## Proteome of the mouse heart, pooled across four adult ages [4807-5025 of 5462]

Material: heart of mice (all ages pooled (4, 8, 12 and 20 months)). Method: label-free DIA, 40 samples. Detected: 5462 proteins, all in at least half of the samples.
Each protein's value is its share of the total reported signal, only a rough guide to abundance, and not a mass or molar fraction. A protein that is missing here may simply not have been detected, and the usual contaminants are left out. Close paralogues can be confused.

| Rank | Gene | Abundance (ppm) | Seen in |
| --- | --- | --- | --- |
| 4807 | Tmem9b | 1.5 | 39/40 |
| 4808 | Slc39a14 | 1.5 | 40/40 |
| 4809 | Cnksr3 | 1.5 | 39/40 |
| 4810 | Anapc2 | 1.5 | 34/40 |
| 4811 | Ccdc50 | 1.5 | 31/40 |
| 4812 | Mtmr2 | 1.5 | 39/40 |
| 4813 | Cemip2 | 1.5 | 39/40 |
| 4814 | Sfxn1 | 1.5 | 29/40 |
| 4815 | Washc4 | 1.5 | 35/40 |
| 4816 | Cdc42ep2 | 1.5 | 37/40 |
| 4817 | Crppa | 1.5 | 40/40 |
| 4818 | Nagpa | 1.5 | 35/40 |
| 4819 | Nbeal1 | 1.5 | 39/40 |
| 4820 | Msrb1 | 1.5 | 28/40 |
| 4821 | Rpap3 | 1.5 | 40/40 |
| 4822 | Deptor | 1.5 | 38/40 |
| 4823 | Gorab | 1.5 | 40/40 |
| 4824 | Prkd1/Prkd2/Prkd3 | 1.5 | 37/40 |
| 4825 | Zer1 | 1.5 | 39/40 |
| 4826 | Dhx36 | 1.5 | 37/40 |
| 4827 | Dlgap4 | 1.5 | 40/40 |
| 4828 | Mid1ip1 | 1.5 | 40/40 |
| 4829 | Ppp1r8 | 1.5 | 40/40 |
| 4830 | Atg7 | 1.5 | 40/40 |
| 4831 | Ccdc69 | 1.5 | 40/40 |
| 4832 | Itfg2 | 1.5 | 40/40 |
| 4833 | Ctdsp1 | 1.5 | 24/40 |
| 4834 | Cbl | 1.5 | 38/40 |
| 4835 | Pon2 | 1.5 | 36/40 |
| 4836 | Irs1 | 1.5 | 39/40 |
| 4837 | Arap3 | 1.5 | 38/40 |
| 4838 | Angptl2 | 1.5 | 40/40 |
| 4839 | Nelfb | 1.5 | 40/40 |
| 4840 | C1qa | 1.5 | 38/40 |
| 4841 | Ighv7-1 | 1.5 | 22/40 |
| 4842 | Pde4dip | 1.5 | 40/40 |
| 4843 | Luc7l | 1.5 | 38/40 |
| 4844 | Igkv8-27 | 1.5 | 36/40 |
| 4845 | Polr2d | 1.4 | 40/40 |
| 4846 | Ppp1r9b | 1.4 | 40/40 |
| 4847 | Reps2 | 1.4 | 29/40 |
| 4848 | Ighv8-8 | 1.4 | 24/40 |
| 4849 | Sltm | 1.4 | 36/40 |
| 4850 | Leprot | 1.4 | 40/40 |
| 4851 | Scrib | 1.4 | 40/40 |
| 4852 | Iws1 | 1.4 | 40/40 |
| 4853 | Plxna1 | 1.4 | 40/40 |
| 4854 | Fhip2a | 1.4 | 40/40 |
| 4855 | Ano10 | 1.4 | 39/40 |
| 4856 | Saysd1 | 1.4 | 40/40 |
| 4857 | Pik3r4 | 1.4 | 40/40 |
| 4858 | Dock7 | 1.4 | 39/40 |
| 4859 | Ltbp1 | 1.4 | 40/40 |
| 4860 | Pafah1b3 | 1.4 | 38/40 |
| 4861 | Eif1b | 1.4 | 40/40 |
| 4862 | Fam210b | 1.4 | 35/40 |
| 4863 | Supt6h | 1.4 | 34/40 |
| 4864 | Idua | 1.4 | 40/40 |
| 4865 | Prorp | 1.4 | 40/40 |
| 4866 | Acbd6 | 1.4 | 40/40 |
| 4867 | Setd2 | 1.4 | 27/40 |
| 4868 | Sbf1 | 1.4 | 40/40 |
| 4869 | Scyl2 | 1.4 | 36/40 |
| 4870 | Znf428 | 1.4 | 40/40 |
| 4871 | Ngp | 1.4 | 33/40 |
| 4872 | Rab28 | 1.4 | 40/40 |
| 4873 | Plcb1 | 1.4 | 40/40 |
| 4874 | Itpkb | 1.4 | 40/40 |
| 4875 | Vps37b | 1.4 | 40/40 |
| 4876 | Lpar1 | 1.4 | 34/40 |
| 4877 | Serac1 | 1.4 | 38/40 |
| 4878 | Nelfcd | 1.4 | 30/40 |
| 4879 | Cdk6 | 1.4 | 36/40 |
| 4880 | Amph | 1.4 | 37/40 |
| 4881 | Urgcp | 1.4 | 40/40 |
| 4882 | Efhd1 | 1.4 | 22/40 |
| 4883 | Dgat2 | 1.4 | 34/40 |
| 4884 | Tab1 | 1.4 | 39/40 |
| 4885 | Col12a1 | 1.4 | 36/40 |
| 4886 | Ppm1e | 1.4 | 38/40 |
| 4887 | Igkv19-93 | 1.4 | 23/40 |
| 4888 | Acap2 | 1.4 | 40/40 |
| 4889 | P18528 | 1.4 | 37/40 |
| 4890 | Smug1 | 1.4 | 35/40 |
| 4891 | Cfhr1 | 1.4 | 32/40 |
| 4892 | Mpp2 | 1.4 | 37/40 |
| 4893 | Robo4 | 1.4 | 40/40 |
| 4894 | Pds5b | 1.4 | 40/40 |
| 4895 | Copz2 | 1.4 | 39/40 |
| 4896 | Otud7b | 1.4 | 38/40 |
| 4897 | Dnajc10 | 1.4 | 40/40 |
| 4898 | Tspan31 | 1.3 | 40/40 |
| 4899 | Tsc2 | 1.3 | 40/40 |
| 4900 | Cgrrf1 | 1.3 | 36/40 |
| 4901 | Mapkapk3 | 1.3 | 36/40 |
| 4902 | Phospho2 | 1.3 | 36/40 |
| 4903 | Gpc6 | 1.3 | 39/40 |
| 4904 | Cyp51a1 | 1.3 | 38/40 |
| 4905 | Pum2 | 1.3 | 38/40 |
| 4906 | Cdc16 | 1.3 | 40/40 |
| 4907 | Gm45861 | 1.3 | 40/40 |
| 4908 | Lnx2 | 1.3 | 40/40 |
| 4909 | Cnot3 | 1.3 | 28/40 |
| 4910 | Osbpl11 | 1.3 | 40/40 |
| 4911 | Hmg20a | 1.3 | 39/40 |
| 4912 | Dtx3l | 1.3 | 40/40 |
| 4913 | Tfpi | 1.3 | 40/40 |
| 4914 | Smdt1 | 1.3 | 38/40 |
| 4915 | Shroom4 | 1.3 | 40/40 |
| 4916 | Smndc1 | 1.3 | 40/40 |
| 4917 | Phaf1 | 1.3 | 38/40 |
| 4918 | She | 1.3 | 40/40 |
| 4919 | Zc3hav1 | 1.3 | 37/40 |
| 4920 | Psat1 | 1.3 | 36/40 |
| 4921 | Ptprc | 1.3 | 33/40 |
| 4922 | Stag1 | 1.3 | 36/40 |
| 4923 | Baiap2l1 | 1.3 | 39/40 |
| 4924 | Retreg2 | 1.3 | 40/40 |
| 4925 | Unc93b1 | 1.3 | 38/40 |
| 4926 | Pawr | 1.3 | 39/40 |
| 4927 | Ctbs | 1.3 | 40/40 |
| 4928 | Tbc1d22a | 1.3 | 40/40 |
| 4929 | Psmd10 | 1.3 | 39/40 |
| 4930 | Exosc1 | 1.3 | 37/40 |
| 4931 | Xpo4 | 1.3 | 40/40 |
| 4932 | Grb10 | 1.3 | 40/40 |
| 4933 | Rmc1 | 1.3 | 39/40 |
| 4934 | Bltp2 | 1.3 | 40/40 |
| 4935 | Poglut2 | 1.3 | 40/40 |
| 4936 | Dph1 | 1.3 | 40/40 |
| 4937 | Crtc3 | 1.3 | 39/40 |
| 4938 | Pex6 | 1.3 | 40/40 |
| 4939 | Pds5a | 1.3 | 40/40 |
| 4940 | Mup3 | 1.3 | 21/40 |
| 4941 | Plekhb2 | 1.3 | 39/40 |
| 4942 | 2310009B15Rik | 1.3 | 39/40 |
| 4943 | Cog3 | 1.3 | 40/40 |
| 4944 | Cep68 | 1.3 | 40/40 |
| 4945 | Derpc | 1.3 | 30/40 |
| 4946 | AI182371 | 1.3 | 34/40 |
| 4947 | Ylpm1 | 1.3 | 40/40 |
| 4948 | Hspa14 | 1.3 | 39/40 |
| 4949 | Stat5a | 1.3 | 39/40 |
| 4950 | Paqr9 | 1.3 | 31/40 |
| 4951 | Srr | 1.3 | 40/40 |
| 4952 | Myl6b | 1.2 | 21/40 |
| 4953 | Mcmbp | 1.2 | 35/40 |
| 4954 | Mmrn1 | 1.2 | 29/40 |
| 4955 | Mtfmt | 1.2 | 40/40 |
| 4956 | Mkln1 | 1.2 | 37/40 |
| 4957 | Ubxn7 | 1.2 | 40/40 |
| 4958 | Gucy1a2 | 1.2 | 39/40 |
| 4959 | Rab27b | 1.2 | 32/40 |
| 4960 | Ppm1j | 1.2 | 40/40 |
| 4961 | Exoc6 | 1.2 | 34/40 |
| 4962 | Ube3b | 1.2 | 35/40 |
| 4963 | Dnajc16 | 1.2 | 40/40 |
| 4964 | Gtf3c4 | 1.2 | 33/40 |
| 4965 | Hoga1 | 1.2 | 29/40 |
| 4966 | Dpp8 | 1.2 | 40/40 |
| 4967 | Ints3 | 1.2 | 40/40 |
| 4968 | Ikbip | 1.2 | 40/40 |
| 4969 | Rbm10 | 1.2 | 40/40 |
| 4970 | Fas | 1.2 | 40/40 |
| 4971 | Icmt | 1.2 | 36/40 |
| 4972 | Tmcc3 | 1.2 | 38/40 |
| 4973 | Ighv1-11 | 1.2 | 20/40 |
| 4974 | Agap3 | 1.2 | 40/40 |
| 4975 | Abhd18 | 1.2 | 31/40 |
| 4976 | Pctp | 1.2 | 38/40 |
| 4977 | Nsun4 | 1.2 | 35/40 |
| 4978 | Commd7 | 1.2 | 33/40 |
| 4979 | Tmem168 | 1.2 | 30/40 |
| 4980 | Ncbp1 | 1.2 | 40/40 |
| 4981 | Nufip2 | 1.2 | 40/40 |
| 4982 | Lrsam1 | 1.2 | 40/40 |
| 4983 | Cyp27a1 | 1.2 | 36/40 |
| 4984 | Shroom3 | 1.2 | 34/40 |
| 4985 | Ces2e | 1.2 | 27/40 |
| 4986 | Acsl5 | 1.2 | 38/40 |
| 4987 | Ptpn9 | 1.2 | 34/40 |
| 4988 | Irf2bp2 | 1.2 | 40/40 |
| 4989 | Abca8b | 1.2 | 38/40 |
| 4990 | Slc9a1 | 1.2 | 40/40 |
| 4991 | Arid1a | 1.2 | 39/40 |
| 4992 | Kdr | 1.2 | 40/40 |
| 4993 | Crbn | 1.2 | 21/40 |
| 4994 | Dym | 1.2 | 35/40 |
| 4995 | Wnk2 | 1.2 | 40/40 |
| 4996 | Kbtbd2 | 1.2 | 37/40 |
| 4997 | Slc4a4 | 1.2 | 40/40 |
| 4998 | Raf1 | 1.2 | 24/40 |
| 4999 | Cmtm4 | 1.1 | 39/40 |
| 5000 | Wdr20 | 1.1 | 37/40 |
| 5001 | Tmf1 | 1.1 | 40/40 |
| 5002 | Bmper | 1.1 | 33/40 |
| 5003 | Raver1 | 1.1 | 40/40 |
| 5004 | Vcpip1 | 1.1 | 39/40 |
| 5005 | Prkag2 | 1.1 | 40/40 |
| 5006 | Agpat1 | 1.1 | 28/40 |
| 5007 | Ext2 | 1.1 | 28/40 |
| 5008 | Asap2 | 1.1 | 30/40 |
| 5009 | Sike1 | 1.1 | 40/40 |
| 5010 | Taf10 | 1.1 | 40/40 |
| 5011 | Nelfa | 1.1 | 39/40 |
| 5012 | Cend1 | 1.1 | 40/40 |
| 5013 | Tbxas1 | 1.1 | 35/40 |
| 5014 | Prpf6 | 1.1 | 40/40 |
| 5015 | Csnk1g1 | 1.1 | 35/40 |
| 5016 | Ltf | 1.1 | 37/40 |
| 5017 | Phgdh | 1.1 | 37/40 |
| 5018 | Brd4 | 1.1 | 40/40 |
| 5019 | Abi3 | 1.1 | 39/40 |
| 5020 | Cth | 1.1 | 25/40 |
| 5021 | Ntpcr | 1.1 | 39/40 |
| 5022 | Rapgef2 | 1.1 | 40/40 |
| 5023 | Wdr18 | 1.1 | 34/40 |
| 5024 | Cela1 | 1.1 | 22/40 |
| 5025 | Igkv4-57-1 | 1.1 | 29/40 |